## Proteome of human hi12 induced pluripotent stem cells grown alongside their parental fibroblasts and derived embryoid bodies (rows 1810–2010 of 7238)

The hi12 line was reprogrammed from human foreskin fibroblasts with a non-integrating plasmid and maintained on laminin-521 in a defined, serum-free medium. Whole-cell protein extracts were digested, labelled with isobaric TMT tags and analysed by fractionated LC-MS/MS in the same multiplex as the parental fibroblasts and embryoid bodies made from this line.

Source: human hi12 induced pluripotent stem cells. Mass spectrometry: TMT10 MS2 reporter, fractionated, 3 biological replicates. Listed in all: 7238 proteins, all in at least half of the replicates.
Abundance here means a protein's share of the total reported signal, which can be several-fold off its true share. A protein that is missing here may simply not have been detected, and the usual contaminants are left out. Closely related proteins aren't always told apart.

| rank | gene name | protein id | abundance (ppm) |
| --- | --- | --- | --- |
| 1810 | MARCKS | P29966 | 160 |
| 1811 | RAF1 | P04049 | 160 |
| 1812 | FDPS | P14324 | 160 |
| 1813 | NOC3L | Q8WTT2 | 160 |
| 1814 | HDGFL2 | Q7Z4V5 | 160 |
| 1815 | KIAA1671 | Q9BY89 | 160 |
| 1816 | XAB2 | Q9HCS7 | 160 |
| 1817 | ETFA | P13804 | 160 |
| 1818 | VWA5A | O00534 | 160 |
| 1819 | SNRPG/SNRPGP15 | P62308 | 160 |
| 1820 | MYO1D | O94832 | 160 |
| 1821 | SCP2 | P22307 | 160 |
| 1822 | CSNK2A1/CSNK2A3 | P68400 | 160 |
| 1823 | MAP1S | Q66K74 | 160 |
| 1824 | RAD21 | O60216 | 160 |
| 1825 | CLU | P10909 | 160 |
| 1826 | STXBP2 | Q15833 | 160 |
| 1827 | FAM98B | Q52LJ0 | 160 |
| 1828 | DSC2 | Q02487 | 160 |
| 1829 | RPL37 | P61927 | 160 |
| 1830 | CRTAP | O75718 | 160 |
| 1831 | EARS2 | Q5JPH6 | 160 |
| 1832 | LYN | P07948 | 160 |
| 1833 | DDX52 | Q9Y2R4 | 160 |
| 1834 | NCLN | Q969V3 | 160 |
| 1835 | WNK3 | Q9BYP7 | 160 |
| 1836 | CARM1 | Q86X55 | 160 |
| 1837 | OTUB1 | Q96FW1 | 160 |
| 1838 | PAK1IP1 | Q9NWT1 | 150 |
| 1839 | MED17 | Q9NVC6 | 150 |
| 1840 | PFKL | P17858 | 150 |
| 1841 | TFG | Q92734 | 150 |
| 1842 | TMED10 | P49755 | 150 |
| 1843 | PSME3IP1 | Q9GZU8 | 150 |
| 1844 | USP47 | Q96K76 | 150 |
| 1845 | GBF1 | Q92538 | 150 |
| 1846 | NDUFS4 | O43181 | 150 |
| 1847 | CLIC4 | Q9Y696 | 150 |
| 1848 | ALDH6A1 | Q02252 | 150 |
| 1849 | ERLIN2 | O94905 | 150 |
| 1850 | XPOT | O43592 | 150 |
| 1851 | METTL3 | Q86U44 | 150 |
| 1852 | GJA1 | P17302 | 150 |
| 1853 | TOMM40 | O96008 | 150 |
| 1854 | NUDT5 | Q9UKK9 | 150 |
| 1855 | DOCK7 | Q96N67 | 150 |
| 1856 | CZIB | Q9NWV4 | 150 |
| 1857 | SF3A2 | Q15428 | 150 |
| 1858 | NIBAN2 | Q96TA1 | 150 |
| 1859 | MFAP1 | P55081 | 150 |
| 1860 | TUBB2B | Q9BVA1 | 150 |
| 1861 | EHBP1 | Q8NDI1 | 150 |
| 1862 | SKA3 | Q8IX90 | 150 |
| 1863 | HTATIP2 | Q9BUP3 | 150 |
| 1864 | DNAAF5 | Q86Y56 | 150 |
| 1865 | RBM15 | Q96T37 | 150 |
| 1866 | PPIE | Q9UNP9 | 150 |
| 1867 | LSM14A | Q8ND56 | 150 |
| 1868 | CTNNBL1 | Q8WYA6 | 150 |
| 1869 | ABCD3 | P28288 | 150 |
| 1870 | HSPBP1 | Q9NZL4 | 150 |
| 1871 | UFD1 | Q92890 | 150 |
| 1872 | BAZ1A | Q9NRL2 | 150 |
| 1873 | PRPS1 | P60891 | 150 |
| 1874 | NOP9 | Q86U38 | 150 |
| 1875 | HSPE1 | P61604 | 150 |
| 1876 | PRPF31 | Q8WWY3 | 150 |
| 1877 | CNN3 | Q15417 | 150 |
| 1878 | TMEM87A | Q8NBN3 | 150 |
| 1879 | NSRP1 | Q9H0G5 | 150 |
| 1880 | MRPL45 | Q9BRJ2 | 150 |
| 1881 | C7orf25 | Q9BPX7 | 150 |
| 1882 | EXOC4 | Q96A65 | 150 |
| 1883 | CDKN2AIP | Q9NXV6 | 150 |
| 1884 | SRBD1 | Q8N5C6 | 150 |
| 1885 | SNRPB2 | P08579 | 150 |
| 1886 | FASTKD5 | Q7L8L6 | 150 |
| 1887 | DDOST | P39656 | 150 |
| 1888 | DAZAP1 | Q96EP5 | 150 |
| 1889 | BICD2 | Q8TD16 | 150 |
| 1890 | CHD1L | Q86WJ1 | 150 |
| 1891 | DDX41 | Q9UJV9 | 150 |
| 1892 | SEPTIN10 | Q9P0V9 | 150 |
| 1893 | ORC3 | Q9UBD5 | 150 |
| 1894 | PPP2R1B | P30154 | 150 |
| 1895 | ECHS1 | P30084 | 150 |
| 1896 | TRIP6 | Q15654 | 150 |
| 1897 | TRMT6 | Q9UJA5 | 150 |
| 1898 | RAB2A | P61019 | 150 |
| 1899 | PLEKHO2 | Q8TD55 | 150 |
| 1900 | CLPB | Q9H078 | 150 |
| 1901 | RPL36 | Q9Y3U8 | 150 |
| 1902 | PTPN13 | Q12923 | 150 |
| 1903 | PTBP2 | Q9UKA9 | 150 |
| 1904 | TLE1 | Q04724 | 150 |
| 1905 | MRM3 | Q9HC36 | 150 |
| 1906 | HNRNPLL | Q8WVV9 | 150 |
| 1907 | REEP5 | Q00765 | 150 |
| 1908 | SRI | P30626 | 150 |
| 1909 | PI4KA | P42356 | 150 |
| 1910 | MYSM1 | Q5VVJ2 | 150 |
| 1911 | SMARCE1 | Q969G3 | 150 |
| 1912 | SPINT1 | O43278 | 150 |
| 1913 | HDAC1 | Q13547 | 150 |
| 1914 | HSD17B10 | Q99714 | 150 |
| 1915 | RPS25 | P62851 | 150 |
| 1916 | RBPJ | Q06330 | 150 |
| 1917 | NUDT9 | Q9BW91 | 150 |
| 1918 | AS3MT | Q9HBK9 | 150 |
| 1919 | SNRPD3 | P62318 | 150 |
| 1920 | RAD18 | Q9NS91 | 150 |
| 1921 | UCK2 | Q9BZX2 | 150 |
| 1922 | KLC2 | Q9H0B6 | 150 |
| 1923 | GEMIN4 | P57678 | 150 |
| 1924 | SOX13 | Q9UN79 | 150 |
| 1925 | PC | P11498 | 150 |
| 1926 | SFXN1 | Q9H9B4 | 150 |
| 1927 | MYO1E | Q12965 | 150 |
| 1928 | YARS2 | Q9Y2Z4 | 150 |
| 1929 | CNOT9 | Q92600 | 150 |
| 1930 | MAP2 | P11137 | 150 |
| 1931 | AK2 | P54819 | 150 |
| 1932 | MRPS35 | P82673 | 150 |
| 1933 | GLS | O94925 | 150 |
| 1934 | NBAS | A2RRP1 | 150 |
| 1935 | CREBBP | Q92793 | 150 |
| 1936 | KIAA1217 | Q5T5P2 | 150 |
| 1937 | APLP2 | Q06481 | 150 |
| 1938 | RACGAP1 | Q9H0H5 | 150 |
| 1939 | SNX27 | Q96L92 | 150 |
| 1940 | SDF4 | Q9BRK5 | 150 |
| 1941 | UQCRB | P14927 | 150 |
| 1942 | FNDC3A | Q9Y2H6 | 150 |
| 1943 | ALMS1 | Q8TCU4 | 150 |
| 1944 | XIAP | P98170 | 150 |
| 1945 | LCP1 | P13796 | 150 |
| 1946 | ZNF106 | Q9H2Y7 | 150 |
| 1947 | NLE1 | Q9NVX2 | 150 |
| 1948 | EPS15 | P42566 | 150 |
| 1949 | HACD3 | Q9P035 | 150 |
| 1950 | PRKRA | O75569 | 150 |
| 1951 | APPL1 | Q9UKG1 | 140 |
| 1952 | CDV3 | Q9UKY7 | 140 |
| 1953 | MASTL | Q96GX5 | 140 |
| 1954 | ZNF598 | Q86UK7 | 140 |
| 1955 | DNAJC10 | Q8IXB1 | 140 |
| 1956 | NEPRO | Q6NW34 | 140 |
| 1957 | BAX | Q07812 | 140 |
| 1958 | PTGES2 | Q9H7Z7 | 140 |
| 1959 | PITPNA | Q00169 | 140 |
| 1960 | SYAP1 | Q96A49 | 140 |
| 1961 | VAT1 | Q99536 | 140 |
| 1962 | CDCA2 | Q69YH5 | 140 |
| 1963 | UBE2N/UBE2NL | P61088 | 140 |
| 1964 | DCAF13 | Q9NV06 | 140 |
| 1965 | THUMPD3 | Q9BV44 | 140 |
| 1966 | ZNF644 | Q9H582 | 140 |
| 1967 | FGD4 | Q96M96 | 140 |
| 1968 | APMAP | Q9HDC9 | 140 |
| 1969 | IFT81 | Q8WYA0 | 140 |
| 1970 | AP1G2 | O75843 | 140 |
| 1971 | FAM3C | Q92520 | 140 |
| 1972 | BCAT1 | P54687 | 140 |
| 1973 | CDC20 | Q12834 | 140 |
| 1974 | MAPRE2 | Q15555 | 140 |
| 1975 | CPVL | Q9H3G5 | 140 |
| 1976 | AKAP8 | O43823 | 140 |
| 1977 | PLXNB2 | O15031 | 140 |
| 1978 | CASP3 | P42574 | 140 |
| 1979 | SUN1 | O94901 | 140 |
| 1980 | RHEB | Q15382 | 140 |
| 1981 | ANK2 | Q01484 | 140 |
| 1982 | NIT2 | Q9NQR4 | 140 |
| 1983 | ABT1 | Q9ULW3 | 140 |
| 1984 | WDR3 | Q9UNX4 | 140 |
| 1985 | NANS | Q9NR45 | 140 |
| 1986 | VAPA | Q9P0L0 | 140 |
| 1987 | FRG1 | Q14331 | 140 |
| 1988 | P4HA1 | P13674 | 140 |
| 1989 | SHROOM2 | Q13796 | 140 |
| 1990 | SLC19A1 | P41440 | 140 |
| 1991 | ZNF687 | Q8N1G0 | 140 |
| 1992 | CHMP1B | Q7LBR1 | 140 |
| 1993 | SNAP29 | O95721 | 140 |
| 1994 | PMVK | Q15126 | 140 |
| 1995 | TMX1 | Q9H3N1 | 140 |
| 1996 | KMT2A | Q03164 | 140 |
| 1997 | MAP2K1 | Q02750 | 140 |
| 1998 | ARMCX1 | Q9P291 | 140 |
| 1999 | PCID2 | Q5JVF3 | 140 |
| 2000 | UBXN7 | O94888 | 140 |
| 2001 | PTCD3 | Q96EY7 | 140 |
| 2002 | EIF3M | Q7L2H7 | 140 |
| 2003 | PRKAR1A | P10644 | 140 |
| 2004 | INTS1 | Q8N201 | 140 |
| 2005 | PDLIM7 | Q9NR12 | 140 |
| 2006 | ELMO2 | Q96JJ3 | 140 |
| 2007 | BLVRA | P53004 | 140 |
| 2008 | GTF2H2C/GTF2H2 | Q6P1K8 | 140 |
| 2009 | MME | P08473 | 140 |
| 2010 | DMXL1 | Q9Y485 | 140 |